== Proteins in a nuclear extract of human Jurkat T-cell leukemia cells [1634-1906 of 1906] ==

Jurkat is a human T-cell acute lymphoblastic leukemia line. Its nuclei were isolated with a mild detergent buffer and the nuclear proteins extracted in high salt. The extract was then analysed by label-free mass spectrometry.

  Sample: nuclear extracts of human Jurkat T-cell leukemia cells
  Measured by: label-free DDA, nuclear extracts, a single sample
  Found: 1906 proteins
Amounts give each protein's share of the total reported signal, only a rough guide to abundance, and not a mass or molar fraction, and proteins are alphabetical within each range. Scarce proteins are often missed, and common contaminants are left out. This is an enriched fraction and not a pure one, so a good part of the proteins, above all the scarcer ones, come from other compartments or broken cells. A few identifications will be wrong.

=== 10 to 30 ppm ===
AARS1: annotated in: cytoplasm and nucleus; ACAD9: annotated in: mitochondrion; AKR1B1/AKR1B15: annotated in: cytoplasm; ALDH7A1: annotated in: cytoplasm and cytosol; ANAPC4: annotated in: nucleus; ARHGEF2: annotated in: cytoplasm and cytoskeleton; ARID2: annotated in: nucleus; ATAD3B: annotated in: mitochondrion; ATAD5: annotated in: nucleus; BCKDK: annotated in: mitochondrion; BCS1L: annotated in: mitochondrion; BOP1: annotated in: nucleus and nucleolus; BRD7: annotated in: nucleus and chromosome; BRD8: annotated in: nucleus; CASK: annotated in: nucleus and cytoplasm; CCDC12; CCDC51: annotated in: mitochondrion; CCNL1: annotated in: nucleus and nucleoplasm; CCNT1: annotated in: nucleus; CDCA7L: annotated in: cytoplasm and nucleus; CEBPZ: annotated in: nucleus.
CGGBP1: annotated in: nucleus; CHAF1A: annotated in: nucleus; CHD1: annotated in: nucleus and cytoplasm; CISD1: annotated in: mitochondrion; CLK3: annotated in: nucleus and cytoplasm; CLNS1A: annotated in: cytoplasm and cytosol; CLP1: annotated in: nucleus; CLPP: annotated in: mitochondrion; COPE: annotated in: cytoplasm and Golgi; COPS8: annotated in: cytoplasm and nucleus; COPZ1: annotated in: cytoplasm and Golgi; COTL1: annotated in: cytoplasm and cytoskeleton; CPSF4: annotated in: nucleus; CWC22: annotated in: nucleus; CWF19L1; CYCS: annotated in: mitochondrion; DBT: annotated in: mitochondrion; DDB2: annotated in: nucleus and chromosome; DDX19A/DDX19B: annotated in: cytoplasm and nucleus; DDX55: annotated in: nucleus and nucleoplasm; DECR1: annotated in: mitochondrion.
DHX33: annotated in: nucleus and nucleolus; DLG1: annotated in: cell membrane and basolateral cell membrane; DNAJB1: annotated in: cytoplasm and nucleus; DNAJC21: annotated in: cytoplasm and nucleus; DTD1: annotated in: nucleus and cytoplasm; DYNC1I2: annotated in: cytoplasm and cytoskeleton; EBF1/EBF3: annotated in: nucleus; ECHS1: annotated in: mitochondrion; EHMT1: annotated in: nucleus and chromosome; EIF4G3; ELAC2: annotated in: mitochondrion and nucleus; EML4: annotated in: cytoplasm and cytoskeleton; EPB41L3: annotated in: cytoplasm and cytoskeleton; ERCC2: annotated in: nucleus and cytoplasm; ETFA: annotated in: mitochondrion; FAM133B/FAM133A; FAM3C: annotated in: secreted and cytoplasmic vesicle; FMR1: annotated in: cytoplasm and cytoplasmic ribonucleoprotein granule; GABARAPL2: annotated in: cytoplasmic vesicle and autophagosome; GSPT1; GTF2H4: annotated in: nucleus.
H2AX/H2AC1: annotated in: nucleus and chromosome; HMGXB4: annotated in: nucleus; HPRT1: annotated in: cytoplasm; IMP3: annotated in: nucleus and nucleolus; ISY1: annotated in: nucleus; KIF22: annotated in: nucleus and cytoplasm; KRI1; KRT19; LARP4B: annotated in: cytoplasm and cytosol; LCP1: annotated in: cytoplasm and cytoskeleton; LIN28B: annotated in: nucleus and nucleolus; LMNA: annotated in: nucleus and nucleoplasm; LRRC1: annotated in: cytoplasm and membrane; LTA4H: annotated in: cytoplasm; MAD1L1: annotated in: nucleus and chromosome; MAP4K4: annotated in: cytoplasm; MECP2: annotated in: nucleus; MED12: annotated in: nucleus; MED15: annotated in: cytoplasm and nucleus; MEN1: annotated in: nucleus; MPC2: annotated in: mitochondrion.
MPHOSPH10: annotated in: nucleus and nucleolus; MPP1: annotated in: cell membrane and cell projection; MRPS15: annotated in: mitochondrion; MSH3; MSI2: annotated in: cytoplasm; MTHFD2: annotated in: mitochondrion; MYDGF: annotated in: secreted and endoplasmic reticulum; NABP2: annotated in: nucleus; NAF1: annotated in: cytoplasm and nucleus; NDUFB9: annotated in: mitochondrion; NDUFS6: annotated in: mitochondrion; NDUFV2: annotated in: mitochondrion; NELFCD: annotated in: nucleus; NFYC: annotated in: nucleus; NOL11: annotated in: nucleus and nucleolus; NOL7: annotated in: nucleus and nucleolus; NOM1: annotated in: nucleus and nucleolus; NSFL1C: annotated in: nucleus and Golgi; NTPCR; NUP155: annotated in: nucleus and nuclear pore complex; NUP214: annotated in: nucleus and nuclear pore complex.
ORC5: annotated in: nucleus and chromosome; OSBPL9: annotated in: late endosome membrane and Golgi; PAFAH1B1: annotated in: cytoplasm and cytoskeleton; PALM2AKAP2: annotated in: apical cell membrane; PALS2: annotated in: membrane; PAXIP1: annotated in: nucleus and chromosome; PDCD6IP: annotated in: cytoplasm and cytosol; PHC2: annotated in: nucleus; PHF21A: annotated in: nucleus; PIAS2/PIAS3/PIAS1: annotated in: nucleus and pml body; PLOD1: annotated in: rough endoplasmic reticulum membrane; PMPCB: annotated in: mitochondrion; PNISR: annotated in: nucleus; POLR1F: annotated in: nucleus and nucleolus; PPIL2: annotated in: nucleus; PPP1R9B: annotated in: cytoplasm and cytoskeleton; PPP4R3A/PPP4R3B: annotated in: cytoplasm and cytoskeleton; PRMT5: annotated in: cytoplasm and nucleus; PSAT1; PUM1: annotated in: cytoplasm and p-body; PWP2: annotated in: nucleus and nucleolus.
QSOX2: annotated in: membrane and secreted; RAB8A: annotated in: cell membrane and Golgi; RANBP2: annotated in: nucleus and nuclear pore complex; RAP2C/RAP2B/RAP2A: annotated in: cytoplasm and recycling endosome membrane; RBM22: annotated in: nucleus and cytoplasm; RBM45: annotated in: cytoplasm and nucleus; RDX: annotated in: cell membrane and cytoplasm; RMDN3: annotated in: mitochondrion and cytoplasm; RNMT: annotated in: nucleus; RPL32: annotated in: cytoplasm; RPP25L: annotated in: nucleus; RRP9: annotated in: nucleus and nucleolus; RSRC2; SATB1/SATB2: annotated in: nucleus and pml body; SCFD1: annotated in: cytoplasm and endoplasmic reticulum; SMARCAD1: annotated in: nucleus and chromosome; SMN1: annotated in: nucleus and gem; SOAT1: annotated in: endoplasmic reticulum; SRC/LCK/FYN/…: annotated in: cell membrane and mitochondrion; SRCAP: annotated in: nucleus; SRM.
STT3B: annotated in: endoplasmic reticulum; TADA3: annotated in: nucleus; TBP/TBPL2: annotated in: nucleus; TBRG4: annotated in: mitochondrion; THYN1: annotated in: nucleus; TM9SF4: annotated in: membrane and Golgi; TMEM97: annotated in: rough endoplasmic reticulum membrane and nucleus; TRIM26: annotated in: cytoplasm and nucleus; TRMT10C: annotated in: mitochondrion; TRMT1L: annotated in: nucleus and nucleolus; TRMT61A: annotated in: nucleus; TTC1; TXNDC5: annotated in: endoplasmic reticulum; UBA2: annotated in: cytoplasm and nucleus; UBE2A: annotated in: late endosome and lysosome; UBE2I: annotated in: nucleus and cytoplasm; UBE2V1: annotated in: nucleus; UHRF2: annotated in: nucleus and chromosome; UNG: annotated in: mitochondrion and nucleus; USP3: annotated in: nucleus and cytoplasm; UTP15: annotated in: nucleus and nucleolus.
UTP3: annotated in: nucleus and nucleolus; VEZF1: annotated in: nucleus; VPS33A: annotated in: cytoplasmic vesicle and late endosome membrane; VPS72: annotated in: nucleus; YTHDC2: annotated in: cytoplasm and perinuclear region; ZFP91: annotated in: nucleus; ZMAT2: annotated in: nucleus; ZNF687: annotated in: cytoplasm and nucleus; ZNF787: annotated in: nucleus; ZRANB2: annotated in: nucleus.

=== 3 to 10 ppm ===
AAR2; ACAT2: annotated in: cytoplasm and cytosol; ACTR6: annotated in: cytoplasm and cytoskeleton; AKAP8L: annotated in: nucleus and pml body; ASPH: annotated in: endoplasmic reticulum and sarcoplasmic reticulum membrane; BAG6: annotated in: cytoplasm and cytosol; BLM: annotated in: nucleus; BLVRA: annotated in: cytoplasm and cytosol; BRD1: annotated in: nucleus and chromosome; CHD7: annotated in: nucleus and nucleolus; CLASP1: annotated in: cytoplasm and cytoskeleton.
CNPY2: annotated in: endoplasmic reticulum; DCLK1; DDX10: annotated in: cytoplasm and nucleus; DENR: annotated in: cytoplasm; DHX40; DNAJC10: annotated in: endoplasmic reticulum; DPYSL3: annotated in: cytoplasm and cell projection; ERCC3: annotated in: nucleus; ERP44: annotated in: endoplasmic reticulum; ESYT2: annotated in: cell membrane and endoplasmic reticulum; EZH2: annotated in: nucleus.
FANCI: annotated in: nucleus and cytoplasm; GAR1: annotated in: nucleus and nucleolus; GARS1: annotated in: cytoplasm and cell projection; GNAI2: annotated in: cytoplasm and cytoskeleton; GOLM1: annotated in: Golgi; GTF2H1: annotated in: nucleus; HLTF: annotated in: cytoplasm and nucleus; HSD17B4: annotated in: peroxisome; IKBIP: annotated in: endoplasmic reticulum; INTS6: annotated in: nucleus and chromosome; INTS7: annotated in: nucleus and chromosome.
INTS9: annotated in: nucleus and cytoplasm; IPO4: annotated in: cytoplasm and nucleus; MCRS1: annotated in: nucleus and nucleolus; MTHFD1L: annotated in: mitochondrion; NCSTN: annotated in: membrane and cytoplasmic vesicle membrane; NDUFA12: annotated in: mitochondrion; NIPBL: annotated in: nucleus and chromosome; NSMCE1: annotated in: nucleus and chromosome; NT5DC2: annotated in: cytoplasm; NUDT5: annotated in: nucleus; ORC1: annotated in: nucleus.
OSBPL8: annotated in: endoplasmic reticulum and nucleus; PATL1: annotated in: cytoplasm and p-body; PCLAF: annotated in: nucleus and cytoplasm; PMPCA: annotated in: mitochondrion; POLA2: annotated in: nucleus; PPIE: annotated in: nucleus; PRDX5: annotated in: mitochondrion and cytoplasm; PSMD12; PUS1: annotated in: mitochondrion and nucleus; RAC1/RAC3/RAC2: annotated in: cell membrane and melanosome; RAD23A: annotated in: nucleus.
RBM15B: annotated in: nucleus and nucleoplasm; RBM7: annotated in: nucleus and nucleoplasm; RNASEH2C: annotated in: nucleus; RO60: annotated in: cytoplasm; RTF1: annotated in: nucleus and nucleoplasm; SARS1: annotated in: cytoplasm and nucleus; SDHC: annotated in: mitochondrion; SEPTIN9: annotated in: cytoplasm and cytoskeleton; SETD1A: annotated in: nucleus and chromosome; SINHCAF: annotated in: nucleus; SNRNP27: annotated in: nucleus.
SOD2: annotated in: mitochondrion; SUMF2: annotated in: endoplasmic reticulum; TAF5L: annotated in: nucleus; TBL2; TEFM: annotated in: mitochondrion; TERF1: annotated in: nucleus and cytoplasm; TIMMDC1: annotated in: mitochondrion; TLN1: annotated in: cell projection and ruffle membrane; TRMT2A: annotated in: cytoplasm and cytosol; UBE2L5/UBE2L3; URB1: annotated in: nucleus and nucleolus.
USP11: annotated in: nucleus and cytoplasm; VRK3: annotated in: nucleus and cytoplasm; WDR48: annotated in: nucleus and cytoplasm; WDR89; ZBTB7A: annotated in: nucleus; ZC3HC1: annotated in: nucleus; ZCCHC17: annotated in: nucleus and nucleolus; ZKSCAN8: annotated in: nucleus; ZMYM3: annotated in: nucleus; ZNF24: annotated in: nucleus.

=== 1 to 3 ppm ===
ACO2: annotated in: mitochondrion; ARID3A: annotated in: nucleus and cytoplasm; FANCD2: annotated in: nucleus; FBXO38: annotated in: cytoplasm and cytosol; HYOU1: annotated in: endoplasmic reticulum; KIAA2013: annotated in: membrane; MTFP1: annotated in: mitochondrion; TAF3: annotated in: nucleus.